Title: Daphnia magna APZ42_020734, CCT-epsilon

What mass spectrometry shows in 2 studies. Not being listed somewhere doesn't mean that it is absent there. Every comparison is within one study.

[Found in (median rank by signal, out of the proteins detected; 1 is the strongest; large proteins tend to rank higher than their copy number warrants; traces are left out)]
  whole organism	rank 130 of 2300 (1 study)
  whole body	rank 460 of 4400 (1 study)
  gut	rank 560 of 5000 (1 study)